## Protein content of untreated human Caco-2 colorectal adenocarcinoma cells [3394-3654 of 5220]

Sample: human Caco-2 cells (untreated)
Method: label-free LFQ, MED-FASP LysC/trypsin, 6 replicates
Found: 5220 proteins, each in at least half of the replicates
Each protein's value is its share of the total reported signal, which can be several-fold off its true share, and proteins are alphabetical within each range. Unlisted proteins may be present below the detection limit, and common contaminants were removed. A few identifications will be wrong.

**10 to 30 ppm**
Abl interactor 1 (ABI1); Active breakpoint cluster region-related protein (ABR); Costars family protein ABRACL (ABRACL); Acyl-coenzyme A thioesterase 11 (ACOT11); 1-acyl-sn-glycerol-3-phosphate acyltransferase epsilon (AGPAT5); LIM domain-containing protein ajuba (AJUBA); Delta-1-pyrroline-5-carboxylate dehydrogenase, mitochondrial (ALDH4A1); Chitobiosyldiphosphodolichol beta-mannosyltransferase (ALG1); Aquaporin-11 (AQP11); ADP-ribosylation factor-like protein 3 (ARL3); Arpin (ARPIN); Isoaspartyl peptidase/L-asparaginase (ASRGL1); Copper-transporting ATPase 2 (ATP7B); Phospholipid-transporting ATPase IA (ATP8A1); Probable phospholipid-transporting ATPase IIA (ATP9A); Transcriptional regulator ATRX (ATRX); Beta-1,4-galactosyltransferase 4 (B4GALT4); BPTF-associated chromatin complex component 1 (BACC1); BAG family molecular chaperone regulator 2 (BAG2); Bromodomain adjacent to zinc finger domain protein 2A (BAZ2A); Breast carcinoma-amplified sequence 1 (BCAS1); Bcl-2-like protein 13 (BCL2L13); Biogenesis of lysosome-related organelles complex 1 subunit 2 (BLOC1S2).
Bridge-like lipid transfer protein family member 3A (BLTP3A); Polycomb complex protein BMI-1 (BMI1); BCL2/adenovirus E1B 19 kDa protein-interacting protein 3 (BNIP3); BCL2/adenovirus E1B 19 kDa protein-interacting protein 3-like (BNIP3L); Calcineurin-binding protein cabin-1 (CABIN1); Caspase recruitment domain-containing protein 19 (CARD19); Coiled-coil domain-containing protein 124 (CCDC124); Cyclin-T1 (CCNT1); CD151 antigen (CD151); Cyclin-dependent kinase 12 (CDK12); Cyclin-dependent kinase 7 (CDK7); Centrosomal protein 43 (CEP43); Ceramide synthase 6 (CERS6); Chromodomain-helicase-DNA-binding protein 2 (CHD2); Rab proteins geranylgeranyltransferase component A 1 (CHM); Calponin-2 (CNN2); CCR4-NOT transcription complex subunit 10 (CNOT10); Conserved oligomeric Golgi complex subunit 1 (COG1); COMM domain-containing protein 8 (COMMD8); COP9 signalosome complex subunit 7b (COPS7B); COP9 signalosome complex subunit 8 (COPS8); Cyclic AMP-responsive element-binding protein 1 (CREB1); Beta/gamma crystallin domain-containing protein 2 (CRYBG2).
Protein CutA (CUTA); Triacylglycerol hydrolase DDHD2 (DDHD2); ATP-dependent RNA helicase DDX19A (DDX19A); Probable ATP-dependent RNA helicase DDX56 (DDX56); Protein DENND6A (DENND6A); Dehydrogenase/reductase SDR family member 13 (DHRS13); Disks large-associated protein 4 (DLGAP4); Distal membrane-arm assembly complex protein 2 (DMAC2); Dedicator of cytokinesis protein 5 (DOCK5); Deoxyuridine 5'-triphosphate nucleotidohydrolase, mitochondrial (DUT); Polycomb protein EED (EED); Engulfment and cell motility protein 3 (ELMO3); Very long chain fatty acid elongase 5 (ELOVL5); Elongator complex protein 3 (ELP3); Epsin-1 (EPN1); Ergosterol biosynthetic protein 28 homolog (ERG28); Exosome complex component CSL4 (EXOSC1); Coagulation factor X (F10); Coagulation factor XIII A chain (F13A1/EPB42); 40-kDa huntingtin-associated protein (F8A1); Gastrotropin (FABP6); Constitutive coactivator of peroxisome proliferator-activated receptor gamma (FAM120B); Protein FAM13A (FAM13A).
Protein FAM210A (FAM210A); Protein FAM234A (FAM234A); Protein FAM8A1 (FAM8A1); Protein FAM98C (FAM98C); FAST kinase domain-containing protein 5, mitochondrial (FASTKD5); F-box/LRR-repeat protein 15 (FBXL15); F-BAR and double SH3 domains protein 1 (FCHSD1); Acyl-coenzyme A diphosphatase FITM2 (FITM2); FAD-dependent oxidoreductase domain-containing protein 1 (FOXRED1); Fucose mutarotase (FUOM); Gamma-aminobutyric acid receptor-associated protein-like 2 (GABARAPL2); Cytosolic beta-glucosidase (GBA3); ADP-ribosylation factor-binding protein GGA2 (GGA2); Alpha-galactosidase A (GLA); Cytokine-like nuclear factor N-PAC (GLYR1); Retinoic acid-induced protein 3 (GPRC5A); General transcription factor IIF subunit 2 (GTF2F2); General transcription factor 3C polypeptide 3 (GTF3C3); Histone acetyltransferase type B catalytic subunit (HAT1); Hepatitis A virus cellular receptor 1 (HAVCR1); Protein HID1 (HID1); Protein Hook homolog 3 (HOOK3); Gamma-interferon-inducible lysosomal thiol reductase (IFI30).
Protein turtle homolog A (IGSF9); U3 small nucleolar ribonucleoprotein protein IMP4 (IMP4); Inositol polyphosphate 1-phosphatase (INPP1); Integrin beta-6 (ITGB6); Probable JmjC domain-containing histone demethylation protein 2C (JMJD1C); Histone acetyltransferase KAT7 (KAT7); E3 ubiquitin-protein ligase KCMF1 (KCMF1); Lysine-specific demethylase 5C (KDM5C); Histone-lysine N-methyltransferase 2D (KMT2D); KRR1 small subunit processome component homolog (KRR1); Keratin, type I cytoskeletal 20 (KRT20); Serine beta-lactamase-like protein LACTB, mitochondrial (LACTB); Leucine-rich repeat LGI family member 4 (LGI4); Protein lin-54 homolog (LIN54); G-protein coupled receptor-associated protein LMBRD2 (LMBRD2); Serine/threonine-protein kinase LMTK2 (LMTK2); Acyl-CoA:lysophosphatidylglycerol acyltransferase 1 (LPGAT1); Leucine-rich repeat and calponin homology domain-containing protein 4 (LRCH4); Leucine-rich repeat flightless-interacting protein 1 (LRRFIP1); U6 snRNA-associated Sm-like protein LSm1 (LSM1); U6 snRNA-associated Sm-like protein LSm6 (LSM6); Endoplasmic reticulum mannosyl-oligosaccharide 1,2-alpha-mannosidase (MAN1B1); MAP7 domain-containing protein 2 (MAP7D2).
Microtubule-associated protein RP/EB family member 3 (MAPRE3); Mediator of RNA polymerase II transcription subunit 1 (MED1); Hepatocyte growth factor receptor (MET); 12S rRNA N(4)-cytidine methyltransferase METTL15 (METTL15); Lysosomal dipeptide transporter MFSD1 (MFSD1); Misshapen-like kinase 1 (MINK1); Matrix metalloproteinase-14 (MMP14); Large ribosomal subunit protein uL10m (MRPL10); Large ribosomal subunit protein uL13m (MRPL13); Large ribosomal subunit protein mL44 (MRPL44); Large ribosomal subunit protein mL49 (MRPL49); Small ribosomal subunit protein uS10m (MRPS10); Small ribosomal subunit protein uS12m (MRPS12); Large ribosomal subunit protein mL66 (MRPS18A); Small ribosomal subunit protein mS40 (MRPS18B); Small ribosomal subunit protein mS33 (MRPS33); Translation initiation factor IF-2, mitochondrial (MTIF2); Mitochondrial transcription rescue factor 1 (MTRES1); Matrix-remodeling-associated protein 7 (MXRA7); Matrix remodeling-associated protein 8 (MXRA8); N-alpha-acetyltransferase 10 (NAA10/NAA11); Asparaginyl-tRNA synthetase (NARS2); NADH dehydrogenase [ubiquinone] iron-sulfur protein 5 (NDUFS5).
NADH dehydrogenase [ubiquinone] iron-sulfur protein 6, mitochondrial (NDUFS6); Serine/threonine-protein kinase Nek9 (NEK9); Ribosome quality control complex subunit NEMF (NEMF); Nuclear factor NF-kappa-B p105 subunit (NFKB1); Peptide-N(4)-(N-acetyl-beta-glucosaminyl)asparagine amidase (NGLY1); 60S ribosomal export protein NMD3 (NMD3); Nucleolar complex protein 3 homolog (NOC3L); Nucleolar protein 3 (NOL3); N-terminal Xaa-Pro-Lys N-methyltransferase 1 (NTMT1); Nuclear ubiquitous casein and cyclin-dependent kinase substrate 1 (NUCKS1); ADP-ribose pyrophosphatase, mitochondrial (NUDT9); 2'-5'-oligoadenylate synthase 3 (OAS3); 3-oxoacyl-[acyl-carrier-protein] synthase, mitochondrial (OXSM); Proteasomal ATPase-associated factor 1 (PAAF1); Partitioning defective 3 homolog (PARD3); PCI domain-containing protein 2 (PCID2); Astrocytic phosphoprotein PEA-15 (PEA15); Peroxisomal membrane protein PEX14 (PEX14); Polyhomeotic-like protein 3 (PHC3); Phosphorylase b kinase regulatory subunit alpha, liver isoform (PHKA2); Piezo-type mechanosensitive ion channel component 1 (PIEZO1); Phosphatidylinositol 5-phosphate 4-kinase type-2 beta (PIP4K2B); Phosphatidylinositol transfer protein beta isoform (PITPNB).
DNA polymerase subunit gamma-1 (POLG); DNA-directed RNA polymerases I, II, and III subunit RPABC1 (POLR2E); Nuclear envelope pore membrane protein POM 121C (POM121C); POU domain, class 2, transcription factor 1 (POU2F1); Peptidyl-prolyl cis-trans isomerase E (PPIE); Peptidyl-prolyl cis-trans isomerase-like 4 (PPIL4); Serine/threonine-protein phosphatase 1 regulatory subunit 10 (PPP1R10); Protein phosphatase 1 regulatory subunit 12C (PPP1R12C); Calcineurin subunit B type 1 (PPP3R1); 5'-AMP-activated protein kinase subunit beta-1 (PRKAB1); PC4 and SFRS1-interacting protein (PSIP1); Proteasome subunit beta type-9 (PSMB9); Proteasome activator complex subunit 3 (PSME3); Protein-tyrosine kinase 2-beta (PTK2B); Ras-related protein Rab-13 (RAB13); Ras-related protein Rab-1A (RAB1A); Ras-related protein Rab-23 (RAB23); Ras-related protein Rab-4B (RAB4B); Prenylated Rab acceptor protein 1 (RABAC1); Reticulophagy regulator 3 (RETREG3); Rho-related GTP-binding protein RhoF (RHOF); Ribosomal oxygenase 1 (RIOX1); Receptor-interacting serine/threonine-protein kinase 1 (RIPK1).
Ribonuclease T2 (RNASET2); E3 ubiquitin-protein ligase RNF123 (RNF123); E3 ubiquitin-protein ligase BRE1A (RNF20); Ribonuclease P protein subunit p38 (RPP38); Ras-related GTP-binding protein B (RRAGB/RRAGA); Retinoic acid receptor RXR-alpha (RXRA); Protein S100-A14 (S100A14); Deoxynucleoside triphosphate triphosphohydrolase SAMHD1 (SAMHD1); Syntenin-2 (SDCBP2); Selenoprotein S (SELENOS); Thioredoxin reductase-like selenoprotein T (SELENOT); SLAIN motif-containing protein 2 (SLAIN2); Mitochondrial outer membrane protein SLC25A46 (SLC25A46); Proton-coupled folate transporter (SLC46A1); Sodium- and chloride-dependent creatine transporter 1 (SLC6A8); Single-strand selective monofunctional uracil DNA glycosylase (SMUG1); Small nuclear ribonucleoprotein G (SNRPG/SNRPGP15); Sorting nexin-7 (SNX7); Spermatogenesis-associated serine-rich protein 2 (SPATS2); Splicing regulatory glutamine/lysine-rich protein 1 (SREK1); SLIT-ROBO Rho GTPase-activating protein 1 (SRGAP1); RNA polymerase II subunit A C-terminal domain phosphatase SSU72 (SSU72); Striatin (STRN).
Syntaxin-3 (STX3); Syntaxin-4 (STX4); Syntaxin-binding protein 6 (STXBP6); Sulfotransferase 1C2 (SULT1C2); Sulfotransferase 1E1 (SULT1E1); Inactive C-alpha-formylglycine-generating enzyme 2 (SUMF2); SUZ RNA-binding domain-containing (SZRD1); Transcription initiation factor TFIID subunit 4 (TAF4); Transcription initiation factor TFIID subunit 6 (TAF6); Transgelin (TAGLN); TBC1 domain family member 10B (TBC1D10B); Tubulin-specific chaperone C (TBCC); Tubulin-specific chaperone E (TBCE); Tudor domain-containing protein 7 (TDRD7); Telomere length regulation protein TEL2 homolog (TELO2); Telomeric repeat-binding factor 2-interacting protein 1 (TERF2IP); Dimethyladenosine transferase 2, mitochondrial (TFB2M); THO complex subunit 7 (THOC7); Mitochondrial import inner membrane translocase subunit Tim10 (TIMM10); Metalloproteinase inhibitor 3 (TIMP3); Thymidine kinase, cytosolic (TK1); Transmembrane protein 120A (TMEM120A); Transmembrane protein 70, mitochondrial (TMEM70).
Transmembrane protein 94 (TMEM94); Quinone oxidoreductase PIG3 (TP53I3); EKC/KEOPS complex subunit TPRKB (TPRKB); TNF receptor-associated factor 2 (TRAF2); E3 ubiquitin-protein ligase TRIM33 (TRIM33); Transient receptor potential cation channel subfamily M member 4 (TRPM4); Pseudouridylate synthase TRUB1 (TRUB1); Tyrosine-protein kinase receptor TYRO3 (TYRO3); Uridine-cytidine kinase 2 (UCK2); E3 ubiquitin-protein ligase UHRF1 (UHRF1); Cytochrome b-c1 complex subunit 9 (UQCR10); Ubiquitin carboxyl-terminal hydrolase 28 (USP28); UDP-glucuronic acid decarboxylase 1 (UXS1); Protein virilizer homolog (VIRMA); Vitamin K epoxide reductase complex subunit 1-like protein 1 (VKORC1L1); Vam6/Vps39-like protein (VPS39); Vacuolar protein sorting-associated protein 41 homolog (VPS41); Wings apart-like protein homolog (WAPL); Tryptophan--tRNA ligase, mitochondrial (WARS2); WD repeat-containing protein 36 (WDR36); DNA repair protein XRCC4 (XRCC4); 5'-3' exoribonuclease 1 (XRN1); Protein YIPF6 (YIPF6).
YTH domain-containing family protein 1 (YTHDF1); YTH domain-containing family protein 2 (YTHDF2); Zinc finger C3HC-type protein 1 (ZC3HC1); mRNA decay activator protein ZFP36L2 (ZFP36L2); Zinc finger MYM-type protein 3 (ZMYM3); Zinc finger protein 428 (ZNF428); E3 ubiquitin-protein ligase ZNF598 (ZNF598); Zinc finger protein 687 (ZNF687).